Tim-3 (HAVCR2) interactome in primary mouse CD4+ T cells after 5 min of pervanadate

Tim-3, fused at its C-terminus to a One-Strep tag in the mouse genome, was purified with Strep-Tactin beads from expanded CD4+ effector T cells treated for 300 seconds with the tyrosine phosphatase inhibitor pervanadate. Purifications from wild-type cells, whose Tim-3 lacks the tag, were run in parallel to flag proteins that bind the beads regardless of the bait.

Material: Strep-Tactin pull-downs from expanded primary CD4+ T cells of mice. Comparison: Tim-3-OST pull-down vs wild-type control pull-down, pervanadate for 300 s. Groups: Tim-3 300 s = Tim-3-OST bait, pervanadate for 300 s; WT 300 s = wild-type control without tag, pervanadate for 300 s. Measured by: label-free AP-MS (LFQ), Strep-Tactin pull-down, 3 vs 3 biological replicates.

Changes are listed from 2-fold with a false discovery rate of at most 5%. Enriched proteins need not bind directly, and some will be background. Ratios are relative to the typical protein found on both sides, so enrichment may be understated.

Of 782 proteins compared, 5 were enriched.

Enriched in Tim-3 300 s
Havcr2, Hepatitis A virus cellular receptor 2 homolog  900-fold, 3/3 agree

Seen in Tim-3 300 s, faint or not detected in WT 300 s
Cblb, E3 ubiquitin-protein ligase CBL-B  3/3 replicates
Jak1, Tyrosine-protein kinase JAK1  3/3 replicates
Cbl, E3 ubiquitin-protein ligase CBL  3/3 replicates
Tfg, PB1 domain-containing protein  3/3 replicates

The CBL-family ubiquitin ligases CBL and CBL-B co-purify with Tim-3 at this time point; these enzymes tag activated signalling proteins for degradation and restrain T-cell activation. The kinase JAK1 is also recovered.